# Begain (Brain-enriched guanylate kinase-associated protein), Rattus norvegicus [O88881]

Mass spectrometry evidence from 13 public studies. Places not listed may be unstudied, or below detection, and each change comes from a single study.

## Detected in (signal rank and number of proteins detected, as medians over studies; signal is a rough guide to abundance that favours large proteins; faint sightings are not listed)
- frontal cortex | rank 1300 of 6700 (1 study)
- skeletal muscle | rank 780 of 1700 (1 study)
- nucleus accumbens | rank 1800 of 5900 (2 studies, 1400 to 2200)
- lateral septum | rank 1500 of 3800 (1 study)
- hippocampus | rank 1800 of 4800 (7 studies, 1100 to 2500)
- visual cortex | rank 1200 of 1900 (1 study)
- medial prefrontal cortex | rank 2000 of 4500 (1 study)
- medial amygdala | rank 2300 of 4500 (1 study)

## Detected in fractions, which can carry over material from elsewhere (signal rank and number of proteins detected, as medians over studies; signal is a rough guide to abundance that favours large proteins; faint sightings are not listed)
- frontal cortex, synaptosomes | rank 1100 of 6700 (1 study)

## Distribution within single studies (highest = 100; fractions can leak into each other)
- skeletal muscle 100, brain 6

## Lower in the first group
- NHE6 knockout vs wild type — hippocampus of 8.5-month-old male rats — 1.3× (n=7)